Proteome of formalin-fixed, paraffin-embedded colon from untreated mice (rows 1–343 of 4813)

Whole colon was taken from untreated laboratory mice, fixed in formalin and embedded in paraffin, then sectioned, dewaxed and analysed by data-independent acquisition proteomics. These animals served as controls in a study of dextran sulfate sodium colitis and oral polystyrene micro- and nanoplastic exposure.

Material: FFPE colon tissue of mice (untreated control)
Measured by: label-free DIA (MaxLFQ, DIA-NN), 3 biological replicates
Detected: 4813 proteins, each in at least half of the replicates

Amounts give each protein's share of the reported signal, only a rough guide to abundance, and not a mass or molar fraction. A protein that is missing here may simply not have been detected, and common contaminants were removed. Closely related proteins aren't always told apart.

gene	abundance (ppm)	detected in
Actg2	73000	3/3
Col1a1	39000	3/3
Col1a2	31000	3/3
H2ac4/H2ac6/H2ac7/…	26000	3/3
Krt8	19000	3/3
H2bc14	19000	3/3
Krt19	13000	3/3
H4c1	13000	3/3
Des	11000	3/3
Cnn1	9300	3/3
Myh11	9000	3/3
Tagln	8700	3/3
Ca3	8000	3/3
Eef1a1	6800	3/3
Gapdh	6000	3/3
S100a6	5100	3/3
Tpm2	5000	3/3
Ldha	5000	3/3
Flna	4700	3/3
Atp5f1a	4700	3/3
Clca1	4400	3/3
Atp5f1b	4300	3/3
Ckmt1	4300	3/3
H1-1	4100	3/3
Pkm	4100	3/3
Tpm1	3700	3/3
Alb	3600	3/3
Crip1	3600	3/3
Aldoa	3400	3/3
Vim	3300	3/3
Myl9	3300	3/3
Lmna	3300	3/3
Agr2	3200	3/3
Csrp1	3200	3/3
Myl6	3100	3/3
Txn	3100	3/3
Prdx1	3100	3/3
Slc25a5	3000	3/3
Mylk	3000	3/3
Hbb-bs	2800	3/3
Lgals4	2800	3/3
Col6a3	2700	3/3
Fcgbp	2700	3/3
Adh1	2700	3/3
Tkt	2700	3/3
Calm1/Calm2/Calm3	2700	3/3
Myl3	2700	3/3
Myl1	2600	3/3
Col6a2	2600	3/3
Muc2	2600	3/3
Aldh2	2300	3/3
Col3a1	2300	3/3
Atp1a1	2300	3/3
H1-0	2200	3/3
H1-5	2200	3/3
Mtco2	2200	3/3
Myl11	2200	3/3
Flnc	2200	3/3
Ca2	2200	3/3
Gstm1	2200	3/3
Ywhae	2200	3/3
Dpt	2100	3/3
Tuba1a	2100	3/3
Hspa8	2000	3/3
Ckb	2000	3/3
Krt18	2000	3/3
Prdx6	2000	3/3
Hspa5	2000	3/3
Pygb	2000	3/3
Aco2	1900	3/3
Pygm	1900	3/3
Mdh2	1900	3/3
Svs4	1900	3/3
Hba	1800	3/3
Selenbp1	1800	3/3
Col6a1	1800	3/3
Cbr1	1800	3/3
Rps27a	1700	3/3
Anxa2	1700	3/3
Gsn	1700	3/3
Hook2	1600	3/3
Smtn	1600	3/3
Hspb1	1600	3/3
Eef2	1600	3/3
Ca1	1600	3/3
Uqcrc1	1600	3/3
Fabp4	1500	3/3
H3c1/H3c2	1500	3/3
Actn1	1500	3/3
Vcl	1500	3/3
Ppia	1400	3/3
Pdia3	1400	3/3
Ywhaz	1400	3/3
Cald1	1400	3/3
Hsp90ab1	1400	3/3
Fbn1	1400	3/3
Cox5a	1400	3/3
Vdac2	1400	3/3
Actg1	1300	3/3
Atp2a1	1300	3/3
Tnnc2	1300	2/3
Myh9	1300	3/3
Hspd1	1300	3/3
Lgals3	1300	3/3
Ywhag	1300	3/3
Tuba4a	1300	3/3
Synm	1200	3/3
Rpl31	1200	3/3
Atp5f1d	1200	3/3
Rps9	1200	3/3
Rpl15	1200	3/3
Aldh1b1	1200	3/3
Mylk2	1200	3/3
Vil1	1100	3/3
Cfl1	1100	3/3
Atp2a2	1100	3/3
Eno3	1100	3/3
Tubb4b	1100	3/3
Srsf6	1100	3/3
Pgk1	1100	3/3
Rac2	1100	3/3
Rps25	1100	3/3
Ahnak	1100	3/3
Pgm5	1100	3/3
Myh4	1100	3/3
Idh2	1100	3/3
Ogdh	1100	3/3
Mdh1	1000	3/3
Actn4	1000	3/3
Pdlim3	1000	3/3
Gdi2	1000	3/3
Serpinb6	1000	3/3
Rps14	1000	3/3
Hspa9	1000	3/3
Anxa1	1000	3/3
Uqcrc2	990	3/3
Tpi1	990	3/3
Hspe1	960	3/3
Eif5a	960	3/3
Hnrnpa2b1	950	3/3
Rps4x	940	3/3
Cs	920	3/3
Got2	910	3/3
Hadhb	910	3/3
Pcbp1	900	3/3
Psap	900	3/3
Serpinb1a	890	3/3
Cox6b1	890	3/3
Dlat	890	3/3
Atp5pb	880	3/3
Actn2	870	3/3
Prdx3	870	3/3
Prdx2	870	3/3
Tagln2	860	3/3
Gstp1	860	3/3
Wdr1	860	3/3
Tln1	860	3/3
Krt7	850	3/3
Rpl19	850	3/3
Dld	840	3/3
Rpl8	840	3/3
Rpl26	840	3/3
Klk1	840	3/3
Ppa1	840	3/3
Rpl10a	840	3/3
H1-2	830	3/3
P4hb	820	3/3
Prdx4	810	3/3
Pvalb	810	3/3
Lgals7	810	2/3
Abcb6	810	3/3
Hspg2	810	3/3
Park7	810	3/3
Hsp90b1	800	3/3
Atp5f1c	790	3/3
Rps3	790	3/3
Cltc	790	3/3
Lmnb1	780	3/3
Atp5pd	780	3/3
Gsta4	780	3/3
Tpm3-rs7	780	3/3
Rpl7	770	3/3
Aoc3	770	3/3
Nid1	770	3/3
Ehd2	770	3/3
Plec	770	3/3
Rpl7a	760	3/3
Sri	760	3/3
Postn	760	3/3
Ahcy	760	3/3
Fn1	760	3/3
Anxa5	750	3/3
Bsg	740	3/3
Mtarc2	740	3/3
Eno1	740	3/3
Prdx5	740	3/3
Rpl30	740	3/3
Anxa6	740	3/3
Cavin1	740	3/3
Dpysl2	730	3/3
Sdha	730	3/3
Sfpq	730	3/3
Hadh	720	3/3
Pebp1	720	3/3
Srsf3	720	3/3
Gsto1	710	3/3
Golm1	710	3/3
Myh7	700	3/3
Rplp2	700	3/3
Pdlim1	700	3/3
Hnrnpk	700	3/3
Rpl6	690	3/3
Cox4i1	690	3/3
Anxa3	690	3/3
Ndufs1	680	3/3
Rpl4	680	3/3
Lgals1	680	3/3
Capza2	680	3/3
Krt20	680	3/3
Eif4a1	680	3/3
Nans	680	3/3
Idh3a	670	3/3
Tnnt3	670	3/3
Rps11	660	3/3
Etfb	660	3/3
Rnh1	650	3/3
Pdxdc1	650	3/3
Tufm	640	3/3
Ncl	640	3/3
Ywhah	630	3/3
Rpl18	630	3/3
Vcp	630	3/3
Lamc1	630	3/3
Ftl1	630	3/3
Col4a2	620	3/3
Tgfbi	620	3/3
Anp32a	620	3/3
Rpl38	620	3/3
Rps13	620	3/3
Ak3	620	3/3
Ezr	610	3/3
Nt5c	610	3/3
Gpi	610	3/3
Macroh2a1	610	3/3
Hk1	610	3/3
Cyc1	600	3/3
Akr1b1	600	3/3
Pfn1	600	3/3
Pfkp	600	3/3
Ube2n	600	3/3
Rps3a	590	3/3
Rps8	590	3/3
Hnrnpl	590	3/3
Hnrnpm	590	3/3
Ugdh	580	3/3
Atp1b1	580	3/3
Hnrnpu	580	3/3
Rpl23a	580	3/3
Rps28	580	3/3
Gmds	570	3/3
Atp5me	570	3/3
Rpl17	570	3/3
Igha	570	3/3
Pdha1	570	3/3
Mvp	570	3/3
Rps16	560	3/3
Slc25a3	560	3/3
Acaa2	560	3/3
Rps19	560	3/3
Pgam1	550	3/3
Gfpt1	550	3/3
Atp2a3	550	3/3
Rpsa	540	3/3
Rab11b	540	3/3
Sptan1	530	3/3
Lpp	530	3/3
Prelp	530	3/3
Palld	530	3/3
Ugt1a7	530	3/3
Rab1a	530	3/3
Tgm2	530	3/3
Eef1g	530	3/3
Svs2	530	2/3
Ttn	520	3/3
Atp5po	520	3/3
Ppib	520	3/3
Slc25a4	520	3/3
Psmb6	520	3/3
Gng12	520	3/3
Cdh17	520	3/3
Clic1	510	3/3
Lum	510	3/3
Actr3	510	3/3
Hsp90aa1	510	3/3
Srsf1	510	3/3
Maoa	510	3/3
Copb2	510	3/3
Sdhb	500	3/3
Anxa7	500	3/3
Hnrnpf	500	3/3
Rpl3	500	3/3
Arpc4	490	3/3
Hnrnpa3	490	3/3
Anxa4	490	3/3
Cyb5r3	490	3/3
Myh14	490	3/3
Scin	490	3/3
Cyb5b	480	3/3
Psma4	480	3/3
Pgam2	480	3/3
Bgn	480	3/3
Ogn	480	3/3
Arf4	480	3/3
Hdgf	480	3/3
Ptms	470	3/3
Npm1	470	3/3
Ran	470	3/3
Pdhb	470	3/3
Hspa1b	470	3/3
Lasp1	470	3/3
Dlst	470	3/3
Adk	470	3/3
Cct3	470	3/3
Ndufc2	470	3/3
Pgd	470	3/3
Rrbp1	470	3/3
Rpl23	460	3/3
Idh1	460	3/3
Arpc3	460	3/3
Rpl11	460	3/3
Msn	460	3/3
Srsf2	460	3/3
Mybpc2	450	3/3
Gatd3	450	3/3
Gnb1	450	3/3
Rps15a	450	3/3
Sod1	440	3/3
Coro1b	440	3/3
Actn3	440	3/3
B2m	440	3/3
Slmap	440	3/3
Sh3bgrl3	440	3/3
Rpl22	440	3/3

The most abundant proteins come from the muscular wall and connective tissue, including enteric smooth muscle actin, desmin, calponin, smooth muscle myosin and type I collagen. The epithelium shows up through keratins 8 and 19 and goblet-cell and mucus proteins such as Clca1, Agr2, Fcgbp and galectin-4. Albumin and beta-globin reflect blood held in the tissue.